RPS21, 40S ribosomal protein S21 in Equus caballus

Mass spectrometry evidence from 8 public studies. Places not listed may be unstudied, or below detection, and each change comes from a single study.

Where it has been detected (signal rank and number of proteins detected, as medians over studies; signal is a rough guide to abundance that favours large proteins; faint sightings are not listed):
- deep digital flexor tendon  #64 of 3900 (1 study)
- common digital extensor tendon  #70 of 3800 (1 study)
- superficial digital flexor tendon  #90 of 4600 (1 study)
- endometrium  #350 of 2000 (1 study)
- myofibroblasts  #500 of 3200 (1 study)
- yolk sac fluid  #250 of 660 (1 study)
- articular cartilage  #550 of 3000 (1 study)
- left atrium  #760 of 2800 (2 studies, 420 to 1100)
- right atrium  #880 of 3000 (1 study)
- dental pulp  #510 of 880 (1 study)
- left ventricle  #1000 of 2700 (1 study)